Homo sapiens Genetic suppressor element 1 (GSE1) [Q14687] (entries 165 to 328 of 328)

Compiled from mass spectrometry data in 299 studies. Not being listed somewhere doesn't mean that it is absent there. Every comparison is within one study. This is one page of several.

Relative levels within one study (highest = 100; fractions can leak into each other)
  K562 cells 100, NCI-H2030 cells 39, MCF7 cells 39, Jurkat cells 39, down to SK-MEL-147 cells 5
  K562 cells 100, LNCaP cells 41, Jurkat cells 37, HEK293 cells 34, down to GAMG cells 1
  K562 cells 100, MOLM-16 cells 81, NOMO-1 cells 50

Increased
  EBV infection (2 days) vs uninfected, in primary B cells isolated from human peripheral blood and cultured: 1.3× (n=3)
  EBV infection (4 days) vs uninfected, in primary B cells isolated from human peripheral blood and cultured: 1.6× (n=3)
  EBV infection (7 days) vs uninfected, in primary B cells isolated from human peripheral blood and cultured: 1.7× (n=3)
  EBV infection (14 days) vs uninfected, in primary B cells isolated from human peripheral blood and cultured: 1.5× (n=3)
  heat shock vs control, in crude chromatin fraction of human HEK293 cells: 2.4× (n=3)
  heat shock followed by recovery vs control, in crude chromatin fraction of human HEK293 cells: 1.9× (n=3)
  MG132 (from 2 h after infection) vs no MG132, in vaccinia virus infection at 12 h, in human HFFF-TERT fibroblasts: 1.6× (n=3)
  Ngn2-induced neurons (18 days) vs hiPSCs, in human hiPSC-derived Ngn2-induced neurons vs human hiPSCs: 2.6× (n=2)
  day 4 vs day 0 of neuronal differentiation, in H9 human embryonic stem cells differentiating into induced neurons by NGN2 induction: 1.6× (n=2)
  day 6 vs day 0 of neuronal differentiation, in H9 human embryonic stem cells differentiating into induced neurons by NGN2 induction: 1.5× (n=2)
  day 12 vs day 0 of neuronal differentiation, in H9 human embryonic stem cells differentiating into induced neurons by NGN2 induction: 1.7× (n=2)
  day 4 of differentiation vs day 0 iPSCs, in human Ff-I01 iPSCs differentiated into hepatocyte-like cells in 2D culture: 1.9× (n=2)
  day 7 of differentiation vs day 0 iPSCs, in human Ff-I01 iPSCs differentiated into hepatocyte-like cells in 2D culture: 1.7× (n=3)
  day 15 of differentiation vs day 0, wild type, in human LUHMES cells differentiated towards neurons in culture: quantified only in WT day 15 (n=3)
  large cell neuroendocrine carcinoma vs adenocarcinoma, in early-stage non-small cell lung cancer tumours: 1.5× (n=10)
  radioresistant vs parental (radiosensitive), in human MDA-MB-231 triple-negative breast cancer cells: 2× (n=3)
  late-stage vs early-stage model, in bioprinted 3D vascularized placenta barrier tissue models made from primary human trophoblasts and stroma cells: quantified only in Late primary (n=3)
  2% DMSO vs N2B27 medium without DMSO, in human naive pluripotent stem cells differentiated in 2D culture toward trophectoderm: 1.7×
  1 nM R1881 for 14 h vs DMSO, in human VCaP prostate cancer cells after 2 days in hormone-deprived medium: 1.6× (n=3)
  1 nM R1881 for 28 h vs DMSO, in human VCaP prostate cancer cells after 2 days in hormone-deprived medium: 1.7× (n=3)
  TA shRNA knockdown vs wild type (10 days), in human WaGa Merkel cell carcinoma cells: 2.1× (n=3)

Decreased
  BRAF-inhibitor-resistant A375R vs parental A375, both DMSO-treated, in BRAF-inhibitor-resistant human A375R melanoma cells selected with PLX4032 vs human A375 melanoma cells: quantified only in A375 DMSO (n=4)
  A. baumannii outer membrane vesicles (100 μg/ml, 3 h) vs PBS, in human A549 lung epithelial cells: 1.3× (n=5)
  cortical organoids (IDMA medium) vs undifferentiated iPSCs, in 10-week cortical organoids differentiated from human induced pluripotent stem cells vs human induced pluripotent stem cells (UCLiOO017-A-1 line): quantified only in iPSC (n=3)
  embryoid bodies vs iPSCs, in embryoid bodies differentiated from human hi12 iPSCs vs human hi12 induced pluripotent stem cells: 1.6× (n=3)
  BI03058451 (1 µM, 24 h) vs DMSO, in human HEK293 cells: 1.5× (n=3)
  cycloheximide (100 µg/ml, 24 h) vs DMSO, in human HEK293 cells: 1.5× (n=3)
  CC-885 (1 µM, 24 h) vs DMSO, in human HEK293 cells: 1.5× (n=3)
  cysteine-free medium vs complete medium (24 h), in human HEK293T cells: 2.2× (n=4)
  dTAGV-1 (10 µM, 24 h) vs DMSO in K19-FKBP12(F36V)-expressing cells, in human HEK293T cells: 1.6× (n=3)
  narciclasine (24 h) vs DMSO, in human HMC3 microglial cells: 2.3× (n=3)
  Torin2 (24 h) vs DMSO, in human HMC3 microglial cells: 1.7× (n=3)
  replicative senescent vs proliferative, both ATP-supplemented, in NP-40-insoluble fraction of human IMR90 lung fibroblasts: 1.6× (n=4)
  DMAG-17 (3 days) vs untreated, in proliferative early-passage human IMR90 lung fibroblasts: 1.5× (n=3)
  serum starvation (0.01% FBS, 1 day) vs complete medium, in proliferative early-passage human IMR90 lung fibroblasts: 1.7× (n=3)
  replicative senescence vs proliferative cells, in human IMR90 lung fibroblasts: 1.7× (n=4)
  day 7 of neuronal induction vs undifferentiated iPSCs, in human iPSC-derived cells carrying doxycycline-inducible NGN2, cultured feeder-free: 1.8× (n=3)
  day 14 of neuronal induction vs undifferentiated iPSCs, in human iPSC-derived cells carrying doxycycline-inducible NGN2, cultured feeder-free: 3.2× (n=3)
  day 60 vs day 5 of maturation, wild type, in human iPSC-derived cardiomyocytes: 5.7× (n=3)
  day 17 of differentiation vs day 0, in human induced pluripotent stem cells differentiated into keratinocytes in culture: 1.8× (n=5)
  day 7 of neuronal differentiation vs undifferentiated iPSCs, in human KOLF2.1J iPSCs differentiated into neurons in culture: 2× (n=5)
  day 10 of neuronal differentiation vs undifferentiated iPSCs, in human KOLF2.1J iPSCs differentiated into neurons in culture: 3.3× (n=5)
  day 14 of neuronal differentiation vs undifferentiated iPSCs, in human KOLF2.1J iPSCs differentiated into neurons in culture: 4.2× (n=5)
  day 21 of neuronal differentiation vs undifferentiated iPSCs, in human KOLF2.1J iPSCs differentiated into neurons in culture: 5× (n=5)
  day 28 of neuronal differentiation vs undifferentiated iPSCs, in human KOLF2.1J iPSCs differentiated into neurons in culture: 8.3× (n=5)
  HSV-1 (MOI 1, 5 days) vs mock infection, in human iPSC-derived (KOLF2.1J) neurons differentiated for 21 days: quantified only in mock 5 d (n=3)
  day 13 of differentiation vs day 0 iPSCs, in human Ff-I01 iPSCs differentiated into hepatocyte-like cells in 2D culture: 1.4× (n=3)
  day 21 of differentiation vs day 0 iPSCs, in human Ff-I01 iPSCs differentiated into hepatocyte-like cells in 2D culture: 1.8× (n=3)
  heat shock (0 h recovery) vs mock shock, in NP-40-soluble proteins of human K562 cells: 1.6× (n=3)
  heat shock (1 h recovery) vs mock shock, in NP-40-soluble proteins of human K562 cells: 1.5× (n=3)
  heat shock (2 h recovery) vs mock shock, in NP-40-soluble proteins of human K562 cells: 1.3× (n=3)
  compound T (48 h) vs DMSO, in human LNCaP cells: 2.8× (n=3)
  palbociclib (7 days) vs DMSO, serum-free medium for the last 24 h, in human MDA-MB-231 breast cancer cells: 1.5× (n=3)
  E14 (1 µM, 18 h) vs DMSO, in human MM.1S multiple myeloma cells: 1.8× (n=4)
  crenolanib plus HPI-1 combination vs DMSO control, in human MOLM-14 acute myeloid leukemia cells: 1.3× (n=3)
  5 uM brequinar (24 h) vs DMSO, in human PaTu-8988T pancreatic cancer cells: 1.9× (n=3)
  PC3 prostate cancer cells vs benign RWPE-1 cells, both in MEM, in human PC3 prostate cancer cells vs human RWPE-1 benign prostate epithelial cells: 2.2× (n=3)
  day 18 vs day 0 of neuronal induction, 3D culture, in human ReNcell neural stem cells differentiated into neurons: 1.5× (n=2)
  KSFM vs MEM culture medium in RWPE-1 cells, in human RWPE-1 benign prostate epithelial cells: 1.7× (n=3)
  10 µM TBBPA vs DMSO (8 days), in in vitro differentiated human SGBS adipocytes: 2.1× (n=4)
  retinoic acid (7 days) vs vehicle, in human SH-SY5Y neuroblastoma cells: 2.1× (n=3)
  differentiated vs undifferentiated, wild type, in human SH-SY5Y neuroblastoma cells: 2.6× (n=3)
  heterozygous USP7 knockout vs wild type, undifferentiated, in human SH-SY5Y neuroblastoma cells: 1.8× (n=3)
  FT671 vs DMSO, undifferentiated, in human SH-SY5Y neuroblastoma cells: 2× (n=3)
  retinoic acid in 10% FBS for 6 days vs undifferentiated, in human SH-SY5Y neuroblastoma cells: 2× (n=3)
  retinoic acid in 3% FBS for 6 days vs undifferentiated, in human SH-SY5Y neuroblastoma cells: 1.8× (n=3)
  differentiation for 10 days vs undifferentiated, wild type, in human SH-SY5Y neuroblastoma cells: 1.7× (n=3)
  4 days vs 0 min of differentiation, in human pluripotent stem cells differentiating into cerebral organoids: 1.6× (n=4)
  MZ1-resistant vs parental, in human SUM159 breast cancer cells: 4× (n=4)
  Semliki Forest virus infection vs mock, in human THP-1 cells: 3.6× (n=4)
  40 nM bis-HTE-dd-cGAMP for 18 h vs untreated, in human THP-1 monocytic cells: 1.6× (n=4)
  MVA infection (12 h) vs mock-infected (12 h), in PMA-differentiated human THP-1 macrophages: 2.1× (n=2)
  MVA infection with cytosine arabinoside (12 h) vs mock-infected (12 h), in PMA-differentiated human THP-1 macrophages: 1.9× (n=2)
  prostratin vs untreated, in human U937 promonocytic cells: 1.3× (n=3)
  DON vs untreated, in human U937 promonocytic cells: 1.3× (n=3)
  DON plus prostratin vs untreated, in human U937 promonocytic cells: 1.4× (n=3)
  etoposide-resistant WERI-ETOR vs parental WERI-RB1, in human WERI-RB1 retinoblastoma cells: 2× (n=5)

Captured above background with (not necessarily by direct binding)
  BRD9-TurboID vs mCherry-TurboID control, in streptavidin pull-downs of biotinylated proteins from human A549 cells expressing BRD9-TurboID vs streptavidin pull-downs of biotinylated proteins from human A549 cells expressing mCherry-TurboID: 5.6× (n=3)
  BirA*-TLK2 pull-down vs BirA* alone, in streptavidin pull-downs of biotinylated proteins from human AD-293 cells transiently expressing BirA* fusions, grown with biotin: 2× (n=9)
  PU.1-BirA vs NLS-BirA, in BirA fusion streptavidin pull-downs from human CTV-1 cells: 7.9× (n=3)
  PU.1 ΔQ-BirA vs NLS-BirA, in BirA fusion streptavidin pull-downs from human CTV-1 cells: 7.4× (n=3)
  guanidine-extracted ECM-enriched fraction vs tissue lysis buffer soluble fraction, in engineered vascular tissues (fibrin-based 3D hydrogels) from primary human aortic smooth muscle cells, deglycosylated: 5× (n=7)
  BirA*-GR pull-down vs BirA* alone, both with dexamethasone, in BioID streptavidin pull-downs of BirA*-GR from human Flp-In T-REx 293 cells vs streptavidin pull-downs of BirA* control from human Flp-In T-REx 293 cells: 8.3× (n=2)
  BirA*-FTO pull-down vs NLS-BirA*, in streptavidin BioID pull-downs from human HEK293 T-REx Flp-In cells: 2.1× (n=4)
  BirA*-CAPAM pull-down vs BirA* alone, in streptavidin BioID pull-downs from human HEK293 T-REx Flp-In cells: 2.1× (n=3)
  BirA*-CAPAM pull-down vs NLS-BirA*, in streptavidin BioID pull-downs from human HEK293 T-REx Flp-In cells: 3.4× (n=3)
  BirA-ADAR1 p110 EAA mutant vs BirA-GFP, untreated, in BioID proximity-labeling pull-downs from human Flp-In T-REx 293 cells: quantified only in p110 EAA untreated (n=3)
  BirA-ADAR1 p110 EAA mutant vs BirA-GFP, both interferon alpha 2a treated, in BioID proximity-labeling pull-downs from human Flp-In T-REx 293 cells: quantified only in p110 EAA IFN (n=3)
  HDAC1-FLAG pull-down vs control pull-down, in anti-FLAG pull-downs from human HAP1 cells: 5600× (n=3)
  GSE1-V5 pull-down vs untagged control pull-down, both etoposide-treated, in anti-V5 pull-downs from human HAP1 cells: quantified only in GSE1-V5 etoposide (n=3)
  BirA*Flag-tLT330 pull-down vs BirA*Flag alone, in streptavidin pull-downs from human HEK293 cells: 8× (n=3)
  tLT330-BirA*Flag pull-down vs BirA*Flag alone, in streptavidin pull-downs from human HEK293 cells: 5.4× (n=3)
  BirA*-LSD1 pull-down vs BirA*-NLS, in streptavidin pull-downs from human HEK293T cells transiently expressing BirA* fusion proteins: 23× (n=3)
  HDAC1-BirA* pull-down vs BirA*-NLS, in streptavidin pull-downs from human HEK293T cells transiently expressing BirA* fusion proteins: 11× (n=3)
  BirA*-CoREST1 pull-down vs BirA*-NLS, in streptavidin pull-downs from human HEK293T cells transiently expressing BirA* fusion proteins: 30× (n=3)
  BirA*-PHF21A pull-down vs BirA*-NLS, in streptavidin pull-downs from human HEK293T cells transiently expressing BirA* fusion proteins: 2.7× (n=3)
  N-terminal BirA-PAX3-FOXO1 proximity labelling vs BirA alone, in streptavidin pull-downs of biotinylated proteins from human HEK293T cells: 3.3× (n=4)
  C-terminal BirA-PAX3-FOXO1 proximity labelling vs BirA alone, in streptavidin pull-downs of biotinylated proteins from human HEK293T cells: 8.7× (n=4)
  organic solvent extraction followed by Ti4+-IMAC capture vs total cell lysate, in human 293T cells: quantified only in Ti4+-IMAC capture (n=3)
  BioID-Myc-EYA4 pull-down vs BioID-Myc alone, in streptavidin pull-downs of biotinylated proteins from human HEK293T cells expressing BioID-Myc constructs: 11× (n=4)
  TurboID-FOXN4 pull-down vs TurboID alone, in streptavidin pull-downs from human 293T cells expressing TurboID: quantified only in FOXN4 bait (n=3)
  TRMT112-BirA* pull-down vs BirA* alone, in BioID streptavidin pull-downs from human HEK293T cells: 6.8× (n=5)
  TRMT112-BirA* pull-down vs eGFP-BirA*, in BioID streptavidin pull-downs from human HEK293T cells: 4.4× (n=5)
  MAFG miniTurbo pull-down (DMSO) vs NLS-miniTurbo control, in streptavidin pull-downs of biotinylated proteins from human HEK293T cells expressing miniTurbo fusions: 14× (n=2)
  ZNF746 miniTurbo pull-down (DMSO) vs NLS-miniTurbo control, in streptavidin pull-downs of biotinylated proteins from human HEK293T cells expressing miniTurbo fusions: quantified only in ZNF746 DMSO (n=3)
  GFP-LSD1 pull-down vs control pull-down, in anti-GFP pull-downs from nuclear extracts of human K562 cells: 1800× (n=3)
  FOXA1-BioID vs GFP-BioID, in streptavidin pull-downs of BioID fusions from human LNCaP cells: quantified only in FOXA1 bait (n=3)
  ERα-Flag BAR without doxycycline vs with doxycycline (ERα-Flag silenced), in anti-Flag BAR pull-downs from human MCF7-Tet-Off cells with inducible ERα-Flag: 4.8× (n=3)
  C/EBPα p42-BirA vs BirA alone, in neutravidin pull-downs of biotinylated proteins from human NB4 cells expressing BirA ligase: 23× (n=8)
  C/EBPα p30-BirA vs BirA alone, in neutravidin pull-downs of biotinylated proteins from human NB4 cells expressing BirA ligase: 12× (n=4)
  FOXA1-BioID vs GFP-BioID, in streptavidin pull-downs of BioID fusions from human NCI-H660 cells: quantified only in FOXA1 bait (n=3)
  FOXA2-BioID vs GFP-BioID, in streptavidin pull-downs of BioID fusions from human NCI-H660 cells: quantified only in FOXA2 bait (n=3)
  HA-NPHP4 wild-type pull-down vs HA-GFP alone, in anti-HA pull-downs from human SK-N-BE2 neuroblastoma cells expressing HA-tagged proteins: quantified only in NPHP4 WT (n=4)
  HA-NPHP4 S862N pull-down vs HA-GFP alone, in anti-HA pull-downs from human SK-N-BE2 neuroblastoma cells expressing HA-tagged proteins: quantified only in NPHP4 S862N (n=4)
  anti-CDK8 pull-down vs control IgG, in immunoprecipitates from human TEX cells: quantified only in CDK8 DMSO (n=3)
  NS5 BioID vs negative control, in BioID proximity-labelled proteins from human T-REx HEK293 cells: 4.9× (n=4)
  myc-BirA*-TLE1 proximity labelling vs myc-BirA* alone, in streptavidin pull-downs from human U2OS cells expressing myc-BirA* constructs: 330× (n=2)
  myc-BirA*-TLE3 proximity labelling vs myc-BirA* alone, in streptavidin pull-downs from human U2OS cells expressing myc-BirA* constructs: 94× (n=2)
  TRF2 ChIP vs IgG ChIP, in anti-telomere-factor ChIP pull-downs of crosslinked chromatin from human U2OS cells: quantified only in TRF2 ChIP (n=4)
  TRF2 ChIP vs IgG ChIP, in anti-TRF2 ChIP from crosslinked human U2OS cells vs anti-IgG ChIP from crosslinked human U2OS cells: quantified only in TRF2 ChIP (n=4)
  TurboID-Δ133p53β pull-down vs TurboID alone, in streptavidin pull-downs from human U2OS Flp-In T-REx cells expressing TurboID fusions, induced with tetracycline for 24 h: 2.1× (n=3)
  MCL1 pull-down vs control IgG, in control siRNA cells, in immunoprecipitates from human U2OS cells: quantified only in MCL1 IP, control siRNA (n=3)
  MCL1 pull-down vs control IgG, in HUWE1 siRNA cells, in immunoprecipitates from human U2OS cells: quantified only in MCL1 IP, HUWE1 knockdown (n=3)

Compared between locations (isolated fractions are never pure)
  nucleus vs cytosol, resting cells, in Homo sapiens CD4+ T cells: 2.3× higher (n=3)
  nuclear vs cytoplasmic fraction, mock-infected, in Homo sapiens foreskin fibroblasts: quantified only in Nucleus mock (n=3)
  nuclear fraction vs cytoplasmic fraction, in Homo sapiens HEK293F cells: quantified only in nucleus input (n=4)
  HT-29 cells vs iPSCs, in Homo sapiens: 1.4× lower (n=3)
  RKO cells vs iPSCs, in Homo sapiens: 1.9× lower (n=3)

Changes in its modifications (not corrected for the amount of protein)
  S10 phosphorylation (Q14687): 10% serum (10 min) vs untreated, in human DLD-1 cells: 1.7× higher (n=4)
  S10 phosphorylation (Q14687): 10% serum (10 min) vs untreated, in human HaCaT cells: 1.8× higher (n=4)
  S10 phosphorylation (Q14687): 8 days vs 0 min of differentiation, in human pluripotent stem cells differentiating into cerebral organoids: 1.4× higher (n=4)
  S1101 phosphorylation (Q14687): MRTX1257 (24 h) vs DMSO, in human NCI-H358 lung cancer cells: 1.3× higher (n=4)
  S1101 phosphorylation (Q14687): MRTX1257 (24 h) vs DMSO, in human MIA PaCa-2 pancreatic cancer cells: 1.3× higher (n=4)
  S1101 phosphorylation (Q14687): 18 nM carfilzomib (24 h) vs DMSO, in human MM.1S multiple myeloma cells: 4.3× higher (n=3)
  S140 phosphorylation (Q14687): bFGF (50 ng/ml, 5 min) vs PBS, both with DMSO pretreatment, in human D425 medulloblastoma cells: 1.5× higher (n=3)
  S572 phosphorylation (Q14687): 10% serum (10 min) vs untreated, in human BT-474 cells: 2.4× higher (n=4)
  S572 phosphorylation (Q14687): 10% serum (10 min) vs untreated, in human DLD-1 cells: 20× higher (n=4)
  S572 phosphorylation (Q14687): 10% serum (10 min) vs untreated, in human ML-1 cells: 3.8× higher (n=4)
  S710 phosphorylation (Q14687): 30 min anti-IgM stimulation vs unstimulated, both with DMSO solvent, in human BL-2 Burkitt lymphoma cells: 1.6× lower (n=2)
  S710 phosphorylation (Q14687): 10% serum (10 min) vs untreated, in human cardiac myocytes (HCM) in culture: 20× lower (n=4)
  S710 phosphorylation (Q14687): 10% serum (10 min) vs untreated, in human DLD-1 cells: 2× lower (n=4)
  S710 phosphorylation (Q14687): brigatinib (2.5 µM, 24 h) vs untreated, in human OVCAR-8 ovarian cancer cells: 1.4× higher (n=3)
  S710 phosphorylation (Q14687): vvDD-IL2 vaccinia virus infection vs mock, in human PANC-1 pancreatic carcinoma cells: 1.4× lower (n=4)
  S826 phosphorylation (Q14687): orthochromatic stage vs polychromatophilic stage, in FACS-sorted erythroid cells from in vitro differentiation of human CD34+ hematopoietic stem and progenitor cells: 2× lower (n=4)
  S826 and/or S828 phosphorylation (Q14687): monkeypox virus infection (24 h) vs mock, in human foreskin fibroblast HFF-1 cells: 1.9× lower (n=5)
  S826 and/or S828 phosphorylation (Q14687): activation for 6 h vs unstimulated, in human Jurkat T cells: 1.5× higher (n=3)
  S826 and/or S828 phosphorylation (Q14687): 10 µM ALGERNON (72 h) vs untreated, in human U251 glioblastoma cells: 1.9× lower (n=4)
  S828 phosphorylation (Q14687): orthochromatic stage vs polychromatophilic stage, in FACS-sorted erythroid cells from in vitro differentiation of human CD34+ hematopoietic stem and progenitor cells: 2× lower (n=4)
  S840 phosphorylation (Q14687): MRTX1257 (24 h) vs DMSO, in human NCI-H358 lung cancer cells: 1.4× higher (n=4)
  S840 phosphorylation (Q14687): 4 days vs 0 min of differentiation, in human pluripotent stem cells differentiating into cerebral organoids: 1.5× lower (n=4)
  S840 phosphorylation (Q14687): 8 days vs 0 min of differentiation, in human pluripotent stem cells differentiating into cerebral organoids: 1.3× lower (n=4)
  S857 phosphorylation (Q14687): orthochromatic stage vs polychromatophilic stage, in FACS-sorted erythroid cells from in vitro differentiation of human CD34+ hematopoietic stem and progenitor cells: 2.4× lower (n=4)
  S857 phosphorylation (Q14687): 4 days vs 0 min of differentiation, in human pluripotent stem cells differentiating into cerebral organoids: 1.7× lower (n=4)
  S857 phosphorylation (Q14687): 8 days vs 0 min of differentiation, in human pluripotent stem cells differentiating into cerebral organoids: 1.9× lower (n=4)
  S909 phosphorylation (Q14687): SARS-CoV-2 infection (24 h) vs mock, in human A549-ACE2 cells: 1.9× lower (n=3)
  S909 phosphorylation (Q14687): MRTX1257 (24 h) vs DMSO, in human NCI-H358 lung cancer cells: 1.4× higher (n=4)
  S909 phosphorylation (Q14687): activation for 6 h vs unstimulated, in human Jurkat T cells: 1.6× lower (n=3)
  S909 phosphorylation (Q14687): DYRK1B-SFB overexpression (doxycycline, 36 h) vs DYRK1B control line, in human RPE1 epithelial cells: 1.4× lower (n=2)
  S95 phosphorylation (Q14687): additional 10% serum (10 min) vs untreated, in human SU-DHL-4 cells: 36× lower (n=4)
  T433 phosphorylation (Q14687): 4 days vs 0 min of differentiation, in human pluripotent stem cells differentiating into cerebral organoids: 1.5× lower (n=4)
  Y712 phosphorylation (Q14687): 10% serum (10 min) vs untreated, in human HaCaT cells: 2.9× lower (n=4)